Title: Sus scrofa Lamin B2 (LMNB2)

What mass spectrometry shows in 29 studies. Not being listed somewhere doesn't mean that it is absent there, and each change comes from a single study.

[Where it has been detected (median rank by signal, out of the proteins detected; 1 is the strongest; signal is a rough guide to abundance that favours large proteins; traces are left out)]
- endometrium  rank 88 of 5100 (1 study)
- pancreatic ductal organoids  rank 190 of 8300 (1 study)
- peripheral blood mononuclear cells  rank 130 of 2800 (1 study)
- granulosa cells  rank 180 of 3700 (2 studies, 110 to 240)
- longissimus dorsi muscle  rank 230 of 5100 (1 study)
- airway leukocytes  rank 180 of 2400 (1 study)
- distal colon  rank 220 of 3200 (1 study)
- lung  rank 290 of 4600 (1 study)
- stomach fundus  rank 220 of 2400 (1 study)
- cecum  rank 280 of 3500 (1 study)
- lung lower lobe  rank 330 of 3200 (1 study)
- small intestine submucosa  rank 220 of 1300 (1 study)
- anterior pituitary cells  rank 510 of 6400 (1 study)
- ileum  rank 370 of 3300 (1 study)
- stomach pylorus  rank 360 of 3000 (1 study)
- lung upper lobe  rank 360 of 2900 (1 study)
- bladder urothelium  rank 150 of 490 (1 study)
- lung  rank 490 of 4200 (2 studies, 190 to 800)
- left atrium  rank 550 of 5200 (1 study)
- glomerulus  rank 280 of 1400 (1 study)
- breast  rank 360 of 2200 (1 study)
- right atrium  rank 570 of 5200 (1 study)
- right ventricle  rank 570 of 5000 (1 study)
- left ventricle  rank 680 of 5000 (1 study)
- kidney  rank 600 of 3300 (1 study)
- pancreas  rank 840 of 6500 (2 studies, 670 to 1000)
- proximal colon  rank 620 of 3500 (1 study)
- caudate nucleus  rank 750 of 5100 (1 study)
- jejunum  rank 660 of 3500 (1 study)
- vocal fold  rank 500 of 1600 (1 study)
- cerebral cortex  rank 890 of 4600 (1 study)
- liver  rank 1200 of 5600 (1 study)
- artery  rank 760 of 2100 (1 study)
- fermented sausage (Sus scrofa with Lactococcus lactis)  rank 780 of 1900 (1 study)
- heart  rank 720 of 1400 (1 study)
- IPEC-J2 cells (Sus scrofa with Salmonella enterica)  rank 990 of 2100 (1 study)
- duodenum  rank 1400 of 3500 (1 study)
- skeletal muscle  rank 1300 of 3000 (1 study)
- heart left ventricle  rank 1300 of 2400 (2 studies, 740 to 1900)
- heart  rank 1300 of 2400 (1 study)
- IPEC-J2 cells  rank 1200 of 2000 (1 study)

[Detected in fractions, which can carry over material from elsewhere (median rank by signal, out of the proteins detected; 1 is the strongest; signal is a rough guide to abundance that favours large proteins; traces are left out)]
- artery, decellularized extracellular matrix  rank 660 of 2400 (1 study)

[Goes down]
- 6 months vs 0 months old, large-body Lijiang pigs — longissimus dorsi muscle of large-body Lijiang pigs — 3.4-fold (n=3)
- 6 months vs 0 months old, small-body Lijiang pigs — longissimus dorsi muscle of small-body Lijiang pigs — 2-fold (n=3)